Title: ltaE, L-threonine aldolase, Pseudomonas putida

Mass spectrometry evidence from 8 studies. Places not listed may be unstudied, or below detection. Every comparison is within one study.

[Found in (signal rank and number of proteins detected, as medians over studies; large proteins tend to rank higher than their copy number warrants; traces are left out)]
* cultured cells: no. 950 of 2100 (8 studies, middle half 800 to 970)

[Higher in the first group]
* p-coumarate added to D-alanine and L-malate vs D-alanine and L-malate alone — engineered Pseudomonas putida KT2440 strain grown in M9 minimal medium — 2.6× (n=3)

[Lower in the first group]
* L-malate added to D-alanine vs D-alanine alone — engineered Pseudomonas putida KT2440 strain grown in M9 minimal medium — 1.6× (n=3)
* isoprenol vs no isoprenol — Pseudomonas putida KT2440 strain HGL0638 cultured in M9 glucose medium — 1.6× (n=3)
* CRISPRi PP_0368+PP_0751+PP_0812 vs control strain — Pseudomonas putida KT2440 CRISPRi strains engineered for isoprenol production — 1.6× (n=3)
* CRISPRi PP_0368+PP_0812+PP_0814 vs control strain — Pseudomonas putida KT2440 CRISPRi strains engineered for isoprenol production — 1.7× (n=3)